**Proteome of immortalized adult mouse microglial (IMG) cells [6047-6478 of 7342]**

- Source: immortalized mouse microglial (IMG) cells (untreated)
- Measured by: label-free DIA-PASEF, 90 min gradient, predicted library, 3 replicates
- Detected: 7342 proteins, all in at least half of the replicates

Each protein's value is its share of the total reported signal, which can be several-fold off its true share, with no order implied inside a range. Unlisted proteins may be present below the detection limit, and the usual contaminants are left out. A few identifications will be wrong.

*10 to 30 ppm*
- 2610044O15Rik8 RIKEN cDNA 2610044O15 gene
- Actr3b Actin-related protein 3B
- Ago1 Protein argonaute-1
- Alg14 UDP-N-acetylglucosamine transferase subunit ALG14
- Alkbh3 Alpha-ketoglutarate-dependent dioxygenase alkB homolog 3
- Atg10 Ubiquitin-like-conjugating enzyme ATG10
- Atrn Attractin
- Aurka Aurora kinase A
- Axin1 Axin-1
- B3galt4 Beta-1,3-galactosyltransferase 4
- Bicra BRD4-interacting chromatin-remodeling complex-associated protein
- Blm RecQ-like DNA helicase BLM
- Bloc1s4 Biogenesis of lysosome-related organelles complex 1 subunit 4
- Blzf1 Golgin-45
- Bnip3 BCL2/adenovirus E1B 19 kDa protein-interacting protein 3
- Camsap2 Calmodulin-regulated spectrin-associated protein 2
- Carhsp1 Calcium-regulated heat stable protein 1
- Casd1 N-acetylneuraminate (7)9-O-acetyltransferase
- Ccdc167 Coiled-coil domain-containing protein 167
- Ccdc61 Centrosomal protein CCDC61
- Cd33 Myeloid cell surface antigen CD33
- Cdk17 Cyclin-dependent kinase 17
- Cdk19 Cyclin-dependent kinase 19
- Cdyl2 Chromodomain Y-like protein 2
- Cemip2 Cell surface hyaluronidase
- Cetn3 Centrin-3
- Cfap410 Cilia- and flagella-associated protein 410
- Cir1 Corepressor interacting with RBPJ 1
- Clip2 CAP-Gly domain-containing linker protein 2
- Cmip C-Maf-inducing protein
- Cmtr2 Cap-specific mRNA (nucleoside-2'-O-)-methyltransferase 2
- Cox17 Cytochrome c oxidase copper chaperone
- Cpe Carboxypeptidase E
- Crtap Cartilage-associated protein
- Cry1 Cryptochrome-1
- Ctdsp1 Carboxy-terminal domain RNA polymerase II polypeptide A small phosphatase 1
- Desi2 Deubiquitinase DESI2
- Dnah1 Dynein axonemal heavy chain 1
- Eif2ak3 Eukaryotic translation initiation factor 2-alpha kinase 3
- Eif4ebp1 Eukaryotic translation initiation factor 4E-binding protein 1
- Elac1 Zinc phosphodiesterase ELAC protein 1
- Elf2 ETS-related transcription factor Elf-2
- Ercc1 DNA excision repair protein ERCC-1
- Evi5 Ecotropic viral integration site 5 protein
- Exd2 Exonuclease 3'-5' domain-containing protein 2
- Ext2 Exostosin-2
- Eya1 Protein phosphatase EYA1
- Fadd FAS-associated death domain protein
- Fam118b Protein FAM118B
- Fam120c Constitutive coactivator of PPAR-gamma-like protein 2
- Fam98c Family with sequence similarity 98, member C
- Fbxo21 F-box only protein 21
- Fut8 Alpha-(1,6)-fucosyltransferase
- Fzd7 Frizzled-7
- Gamt Guanidinoacetate N-methyltransferase
- Gemin8 Gem-associated protein 8
- Ggnbp2 Gametogenetin-binding protein 2
- Ggps1 Geranylgeranyl pyrophosphate synthase
- Gigyf1 GRB10-interacting GYF protein 1
- Gins1 DNA replication complex GINS protein PSF1
- Gm14305 Novel KRAB box and zinc finger, C2H2 type domain containing protein
- Gstcd Glutathione S-transferase C-terminal domain-containing protein
- Gstt2 Glutathione S-transferase theta-2
- Haspin Serine/threonine-protein kinase haspin
- Haus7 HAUS augmin-like complex subunit 7
- Hdhd3 Haloacid dehalogenase-like hydrolase domain-containing protein 3
- Helz Probable helicase with zinc finger domain
- Ice2 Little elongation complex subunit 2
- Ing3 Inhibitor of growth protein 3
- Inpp1 Inositol polyphosphate 1-phosphatase
- Isca1 Iron-sulfur cluster assembly 1 homolog, mitochondrial
- Itpkb Kinase
- Kat14 Cysteine-rich protein 2-binding protein
- Kifap3 Kinesin-associated protein 3
- Kifc5b Kinesin-like protein
- Lacc1 Purine nucleoside phosphorylase LACC1
- Lats1 Serine/threonine-protein kinase LATS1
- Ldaf1 Lipid droplet assembly factor 1
- Ldb1 LIM domain-binding protein 1
- Lrrc20 Leucine-rich repeat-containing protein 20
- Lrrc8a Volume-regulated anion channel subunit LRRC8A
- Lyz1 Lysozyme C-1
- Map3k5 Mitogen-activated protein kinase kinase kinase 5
- Mbtps1 Membrane-bound transcription factor site-1 protease
- Meaf6 Chromatin modification-related protein MEAF6
- Mef2c Myocyte-specific enhancer factor 2C
- Mgme1 Mitochondrial genome maintenance exonuclease 1
- Mmab Corrinoid adenosyltransferase MMAB
- Mon1a Vacuolar fusion protein MON1 homolog A
- Mrgbp MRG/MORF4L-binding protein
- Mrpl20 Large ribosomal subunit protein bL20m
- Mterf4 Transcription termination factor 4, mitochondrial
- Mtmr10 Myotubularin-related protein 10
- Mtrfr Mitochondrial translation release factor in rescue
- Mvb12b Multivesicular body subunit 12B
- Myo10 Unconventional myosin-X
- Naa80 N-alpha-acetyltransferase 80
- Ncoa4 Nuclear receptor coactivator 4
- Neil1 Endonuclease 8-like 1
- Nudt13 NAD(P)H pyrophosphatase NUDT13, mitochondrial
- Optn Optineurin
- Paat ATPase PAAT
- Pacs2 Phosphofurin acidic cluster sorting protein 2
- Pde4a 3',5'-cyclic-AMP phosphodiesterase 4A
- Pdss2 All trans-polyprenyl-diphosphate synthase PDSS2
- Phlpp1 PH domain leucine-rich repeat-containing protein phosphatase 1
- Pik3r2 Phosphatidylinositol 3-kinase regulatory subunit beta
- Pld2 Phospholipase D2
- Plekha5 Pleckstrin homology domain-containing, family A member 5
- Prr12 Proline-rich protein 12
- Q9CWU4 UPF0690 protein C1orf52 homolog
- Rab29 Ras-related protein Rab-7L1
- Rad1 Cell cycle checkpoint protein RAD1
- Rbm15b Putative RNA-binding protein 15B
- Rce1 CAAX prenyl protease 2
- Rcn1 Reticulocalbin-1
- Rps6kb2 Ribosomal protein S6 kinase beta-2
- Rrp36 Ribosomal RNA processing protein 36 homolog
- S1pr2 Sphingosine 1-phosphate receptor 2
- Sacs Sacsin
- Samsn1 SAM domain-containing protein SAMSN-1
- Sap130 Histone deacetylase complex subunit SAP130
- Sergef Secretion-regulating guanine nucleotide exchange factor
- Shq1 Protein SHQ1 homolog
- Sin3b Paired amphipathic helix protein Sin3b
- Slc25a19 Mitochondrial thiamine pyrophosphate carrier
- Slc25a23 Mitochondrial adenyl nucleotide antiporter SLC25A23
- Slc2a3 Solute carrier family 2, facilitated glucose transporter member 3
- Slc5a3 Sodium/myo-inositol cotransporter
- Slfn8 Schlafen family member 8
- Smg5 Nonsense-mediated mRNA decay factor SMG5
- Smg6 Telomerase-binding protein EST1A
- Snx20 Sorting nexin-20
- Sp2 Transcription factor Sp2
- Sppl2b Signal peptide peptidase-like 2B
- Srd5a3 Polyprenal reductase
- Stau2 Double-stranded RNA-binding protein Staufen homolog 2
- Stk16 Serine/threonine-protein kinase 16
- Taf1b TATA box-binding protein-associated factor RNA polymerase I subunit B
- Taf4 TATA-box-binding protein-associated factor 4
- Taf8 Transcription initiation factor TFIID subunit 8
- Talpid3 Protein TALPID3
- Tjap1 Tight junction-associated protein 1
- Tmem123 Porimin
- Tmem161b Transmembrane protein 161B
- Tmem185b Transmembrane protein 185B
- Tmem260 Protein O-mannosyl-transferase TMEM260
- Tmem50b Transmembrane protein 50B
- Tmem9b Transmembrane protein 9B
- Top3a DNA topoisomerase 3-alpha
- Tpst2 Protein-tyrosine sulfotransferase 2
- Trim12c Tripartite motif-containing 12C
- Trio Triple functional domain protein
- Tspan7 Tetraspanin-7
- Ttc3 E3 ubiquitin-protein ligase TTC3
- Ttc7b Tetratricopeptide repeat protein 7B
- Ttpal Alpha-tocopherol transfer protein-like
- Tusc3 Dolichyl-diphosphooligosaccharide--protein glycosyltransferase subunit TUSC3
- Txndc11 Thioredoxin domain-containing protein 11
- Txnl4b Thioredoxin-like protein 4B
- Ube2j2 Ubiquitin-conjugating enzyme E2 J2
- Ubr3 E3 ubiquitin-protein ligase UBR3
- Urm1 Ubiquitin-related modifier 1
- Usp33 Ubiquitin carboxyl-terminal hydrolase 33
- Xylt1 Xylosyltransferase 1
- Zc2hc1a Zinc finger C2HC domain-containing protein 1A
- Zc3h8 Zinc finger CCCH domain-containing protein 8
- Zcrb1 Zinc finger CCHC-type and RNA-binding motif-containing protein 1
- Zdhhc16 Palmitoyltransferase ZDHHC16
- Zfp189 Zinc finger protein 189
- Zfp334 Zinc finger protein 334
- Zfp407 Zinc finger protein 407
- Zfp617 Zfp617 protein
- Znf263 Zinc finger protein 263
- Znf277 Zinc finger protein 277
- Znf431 Zinc finger protein 431
- Znf451 E3 SUMO-protein ligase ZNF451
- Znf574 Zinc finger protein 574
- Znf654 Zinc finger protein 654
- Znf706 Zinc finger protein 706
- Znf768 Zinc finger protein 768
- Zrsr2 U2 small nuclear ribonucleoprotein auxiliary factor 35 kDa subunit-related protein 2

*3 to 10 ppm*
- 4930522L14Rik RIKEN cDNA 4930522L14 gene
- 6030458C11Rik RIKEN cDNA 6030458C11 gene
- 9930111J21Rik2 RIKEN cDNA 9930111J21 gene 2
- Abhd1 Protein ABHD1
- Adck5 Uncharacterized aarF domain-containing protein kinase 5
- Adgrl2 Adhesion G protein-coupled receptor L2
- Akr1c19 Aldo-keto reductase family 1, member C19
- Ankrd11 Ankyrin repeat domain-containing protein 11
- Ankrd49 Ankyrin repeat domain-containing protein 49
- Ap4s1 AP-4 complex subunit sigma-1
- Arl4c ADP-ribosylation factor-like protein 4C
- Arsg Arylsulfatase G
- Asnsd1 Asparagine synthetase domain-containing protein 1
- Atf2 Cyclic AMP-dependent transcription factor ATF-2
- Atg14 Beclin 1-associated autophagy-related key regulator
- Atxn1l Ataxin-1-like
- Banp Protein BANP
- Bet1l BET1-like protein
- Bltp1 Bridge-like lipid transfer protein family member 1
- Brca1 Breast cancer type 1 susceptibility protein homolog
- C3 Complement C3
- Calhm2 Calcium homeostasis modulator protein 2
- Cd300ld CMRF35-like molecule 5
- Cda Cytidine deaminase
- Cdc42ep4 Cdc42 effector protein 4
- Cdca2 Cell division cycle-associated protein 2
- Cdkn1b Cyclin-dependent kinase inhibitor 1B
- Cenpu Centromere protein U
- Cep128 Centrosomal protein of 128 kDa
- Cep152 Centrosomal protein of 152 kDa
- Cep162 Centrosomal protein of 162 kDa
- Cfap418 Cilia- and flagella-associated protein 418
- Chchd7 Coiled-coil-helix-coiled-coil-helix domain-containing protein 7
- Cib1 Calcium and integrin-binding protein 1
- Clcn6 H(+)/Cl(-) exchange transporter 6
- Cnot6 CCR4-NOT transcription complex subunit 6
- Ctif CBP80/20-dependent translation initiation factor
- Ctsh Pro-cathepsin H
- D3Ertd751e UPF0462 protein C4orf33 homolog
- Dalrd3 DALR anticodon-binding domain-containing protein 3
- Dcaf12 DDB1- and CUL4-associated factor 12
- Det1 DET1 homolog
- Dguok Deoxyguanosine kinase, mitochondrial
- Dhdds Dehydrodolichyl diphosphate synthase complex subunit Dhdds
- Dhx32 Putative pre-mRNA-splicing factor ATP-dependent RNA helicase DHX32
- Dhx57 Putative ATP-dependent RNA helicase DHX57
- Dipk2a Divergent protein kinase domain 2A
- Dnah17 Dynein axonemal heavy chain 17
- DSCC1 Sister chromatid cohesion protein DCC1
- Dse Dermatan-sulfate epimerase
- Dus4l tRNA-dihydrouridine(20a/20b) synthase [NAD(P)+]-like
- Dusp22 Dual specificity protein phosphatase 22
- Dync2i2 Cytoplasmic dynein 2 intermediate chain 2
- Edem2 ER degradation-enhancing alpha-mannosidase-like protein 2
- Edil3 EGF-like repeat and discoidin I-like domain-containing protein 3
- Eef1akmt2 EEF1A lysine methyltransferase 2
- Elmo2 Engulfment and cell motility protein 2
- Emsy BRCA2-interacting transcriptional repressor EMSY
- Ezh1 Histone-lysine N-methyltransferase EZH1
- Fam120b Constitutive coactivator of peroxisome proliferator-activated receptor gamma
- Fam76a Protein FAM76A
- Fbxl19 F-box/LRR-repeat protein 19
- Fbxl3 F-box/LRR-repeat protein 3
- Fbxl8 F-box/LRR-repeat protein 8
- Fbxo28 F-box only protein 28
- Fer Tyrosine-protein kinase Fer
- Fez2 Fasciculation and elongation protein zeta-2
- Fkbpl FK506-binding protein-like
- Fpgs Folylpolyglutamate synthase, mitochondrial
- Ftsj1 tRNA (cytidine(32)/guanosine(34)-2'-O)-methyltransferase
- Galt Galactose-1-phosphate uridylyltransferase
- Ggact Gamma-glutamylaminecyclotransferase
- Gm10033 Predicted gene 10033
- Gna12 Guanine nucleotide-binding protein subunit alpha-12
- Gon4l GON-4-like protein
- Gpr180 Integral membrane protein GPR180
- Gramd4 GRAM domain-containing protein 4
- Gstt3 Glutathione S-transferase theta-3
- Gtf3a Transcription factor IIIA
- Gzf1 GDNF-inducible zinc finger protein 1
- Heca Hdc homolog, cell cycle regulator
- Hectd4 HECT domain E3 ubiquitin protein ligase 4
- Hmbox1 Homeobox-containing protein 1
- Hmgxb4 HMG box domain-containing 4
- Hmmr Hyaluronan mediated motility receptor
- Hsd3b7 3 beta-hydroxysteroid dehydrogenase type 7
- Ifi203 Interferon-activable protein 203
- Iftap Intraflagellar transport-associated protein
- Ino80e INO80 complex subunit E
- Ints6l Integrator complex subunit 6-like
- Itga6 Integrin alpha-6
- Itpkc Inositol-trisphosphate 3-kinase C
- Kctd12b Potassium channel tetramerisation domain-containing 12b
- Kctd18 Potassium channel tetramerisation domain-containing 18
- Kdm5b Lysine-specific demethylase 5B
- Klhdc10 Kelch domain-containing protein 10
- Klhl12 Kelch-like protein 12
- Klhl6 Kelch-like protein 6
- Kmt2d Histone-lysine N-methyltransferase 2D
- Krcc1 Lysine-rich coiled-coil protein 1
- Kyat1 Kynurenine--oxoglutarate transaminase 1
- Lage3 EKC/KEOPS complex subunit Lage3
- Lcmt2 tRNA wybutosine-synthesizing protein 4
- Ldhb L-lactate dehydrogenase B chain
- Lin9 Protein lin-9 homolog
- Lpp Lipoma-preferred partner homolog
- Lsm10 U7 snRNA-associated Sm-like protein LSm10
- Lsm14b Protein LSM14 homolog B
- Manea Glycoprotein endo-alpha-1,2-mannosidase
- Map2k6 Dual specificity mitogen-activated protein kinase kinase 6
- Map3k1 Mitogen-activated protein kinase kinase kinase 1
- Map3k3 Mitogen-activated protein kinase kinase kinase 3
- Map4k3 Mitogen-activated protein kinase kinase kinase kinase 3
- Marchf6 E3 ubiquitin-protein ligase MARCHF6
- Mcm10 Protein MCM10 homolog
- Med15 Mediator of RNA polymerase II transcription subunit 15
- Med19 Mediator of RNA polymerase II transcription subunit 19
- Mettl21A Protein N-lysine methyltransferase METTL21A
- Mospd1 Motile sperm domain-containing protein 1
- Mppe1 Metallophosphoesterase 1
- Mrs2 Magnesium transporter MRS2 homolog, mitochondrial
- Mtatp6 ATP synthase F(0) complex subunit a
- Mtfmt Methionyl-tRNA formyltransferase, mitochondrial
- Mthfr Methylenetetrahydrofolate reductase (NADPH)
- Mycbp c-Myc-binding protein
- Mysm1 Deubiquitinase MYSM1
- N4bp2 NEDD4-binding protein 2
- Naaa N-acylethanolamine-hydrolyzing acid amidase
- Nckipsd NCK-interacting protein with SH3 domain
- Ncoa1 Nuclear receptor coactivator 1
- Ncoa2 Nuclear receptor coactivator 2
- Nf2 Merlin
- Nfyb Nuclear transcription factor Y subunit beta
- Nol4l Nucleolar protein 4-like
- Nsmaf Protein FAN
- Nsmce4a Non-structural maintenance of chromosomes element 4
- Nus1 Dehydrodolichyl diphosphate synthase complex subunit Nus1
- Ostm1 Osteopetrosis-associated transmembrane protein 1
- Otud5 OTU domain-containing protein 5
- Padi2 Protein-arginine deiminase type-2
- Papss2 Bifunctional 3'-phosphoadenosine 5'-phosphosulfate synthase 2
- Pcnx3 Pecanex-like protein 3
- Pde4dip Myomegalin
- Pex26 Peroxisome assembly protein 26
- Phf12 PHD finger protein 12
- Phf20 PHD finger protein 20
- Pias4 E3 SUMO-protein ligase PIAS4
- Pick1 PRKCA-binding protein
- Pik3r6 Phosphoinositide 3-kinase regulatory subunit 6
- Pirb Paired immunoglobulin-like receptor B
- Plekha3 Pleckstrin homology domain-containing family A member 3
- Polk DNA polymerase kappa
- Ppm1e Protein phosphatase 1E
- Prkd2 Serine/threonine-protein kinase D2
- Prpf18 Pre-mRNA-splicing factor 18
- Prr14 Proline-rich protein 14
- Ptpn4 Tyrosine-protein phosphatase non-receptor type 4
- Q3U6N9 UPF0488 protein C8orf33 homolog
- Q8C708 Transmembrane protein C16orf54 homolog
- Rab28 Ras-related protein Rab-28
- Rab43 Ras-related protein Rab-43
- Rasa2 Ras GTPase-activating protein 2
- Rbm4 RNA-binding protein 4
- Relb Transcription factor RelB
- Rfx5 DNA-binding protein Rfx5
- Rgs1 Regulator of G-protein signaling 1
- Rhob Rho-related GTP-binding protein RhoB
- Ring1 E3 ubiquitin-protein ligase RING1
- Rnf17 RING finger protein 17
- Rnf216 E3 ubiquitin-protein ligase RNF216
- Rpusd3 Mitochondrial mRNA pseudouridine synthase Rpusd3
- Rrn3 RNA polymerase I-specific transcription initiation factor RRN3
- Scap Sterol regulatory element-binding protein cleavage-activating protein
- Setx Probable helicase senataxin
- Sfmbt2 Scm-like with four MBT domains protein 2
- Sfxn5 Sideroflexin-5
- Sh3tc1 SH3 domain and tetratricopeptide repeats 1
- Sinhcaf SIN3-HDAC complex-associated factor
- Skp2 S-phase kinase-associated protein 2
- Slc16a3 Monocarboxylate transporter 4
- Slc25a26 Mitochondrial S-adenosylmethionine carrier protein
- Slc30a4 Probable proton-coupled zinc antiporter SLC30A4
- Slc6a17 Sodium-dependent neutral amino acid transporter SLC6A17
- Slc7a2 Cationic amino acid transporter 2
- Slc9a7 Sodium/hydrogen exchanger 7
- Smpdl3a Cyclic GMP-AMP phosphodiesterase SMPDL3A
- Snx14 Sorting nexin-14
- Snx33 Sorting nexin-33
- Sp100 Nuclear autoantigen Sp-100
- Spag5 Sperm-associated antigen 5
- Src Proto-oncogene tyrosine-protein kinase Src
- St6gal1 Beta-galactoside alpha-2,6-sialyltransferase 1
- Stard9 StAR-related lipid transfer protein 9
- Stk11 Serine/threonine-protein kinase STK11
- Sugp2 SURP and G-patch domain-containing protein 2
- Szt2 KICSTOR complex protein SZT2
- Tada2b Transcriptional adaptor 2B
- Tbc1d10a TBC1 domain family member 10A
- Tbc1d31 TBC1 domain family member 31
- TCAIM T-cell activation inhibitor, mitochondrial
- Tcf12 Transcription factor 12
- Thap11 THAP domain-containing protein 11
- Thap12 52 kDa repressor of the inhibitor of the protein kinase
- Thnsl1 Threonine synthase-like 1
- Tlr4 Toll-like receptor 4
- Tmem14c Transmembrane protein 14C
- Tnfaip8l2 Tumor necrosis factor alpha-induced protein 8-like protein 2
- Tnfrsf22 Tumor necrosis factor receptor superfamily member 22
- Tnip1 TNFAIP3-interacting protein 1
- Topors E3 ubiquitin-protein ligase Topors
- Trim35 E3 ubiquitin-protein ligase TRIM35
- Trim41 E3 ubiquitin-protein ligase TRIM41
- Trit1 tRNA dimethylallyltransferase
- Trmt44 Probable tRNA (uracil-O(2)-)-methyltransferase
- Tsc22d2 TSC22 domain family protein 2
- Tssc4 U5 small nuclear ribonucleoprotein TSSC4
- Tstd2 Thiosulfate sulfurtransferase/rhodanese-like domain-containing protein 2
- Tti2 TELO2-interacting protein 2
- Tubb3 Tubulin beta-3 chain
- Ubac1 Ubiquitin-associated domain-containing protein 1
- Uqcrh Cytochrome b-c1 complex subunit 6, mitochondrial
- Usp40 Ubiquitin carboxyl-terminal hydrolase 40
- Vps13b Intermembrane lipid transfer protein VPS13B
- Vps28 Vacuolar protein sorting-associated protein 28 homolog
- Wdr24 GATOR2 complex protein WDR24
- Wdr54 WD repeat-containing protein 54
- Wdr59 GATOR2 complex protein WDR59
- Wwp1 NEDD4-like E3 ubiquitin-protein ligase WWP1
- Xiap E3 ubiquitin-protein ligase XIAP
- Yeats2 YEATS domain-containing protein 2
- Yipf1 Protein YIPF1
- Yipf2 Protein YIPF2
- Zbtb40 Zinc finger and BTB domain-containing 40
- Zbtb43 Zinc finger and BTB domain-containing protein 43
- Zbtb7b Zinc finger and BTB domain-containing protein 7B
- Zcchc2 Zinc finger CCHC domain-containing protein 2
- Zcchc4 rRNA N(6)-adenosine-methyltransferase ZCCHC4
- Zdhhc12 Palmitoyltransferase ZDHHC12
- Zfp111 Zfp111 protein
- Zfp217 Zinc finger protein 217
- Zfp41 Zinc finger protein 41
- Zfp59 Zinc finger protein 59
- Zfp808 Zinc finger protein 934
- Zmat3 Zinc finger matrin-type protein 3
- Zmynd11 Zinc finger MYND domain-containing protein 11
- Znf146 Zinc finger protein OZF
- Znf428 Zinc finger protein 428
- Znf629 Zinc finger protein 629
- Znf692 Zinc finger protein 692
- Zranb3 DNA annealing helicase and endonuclease ZRANB3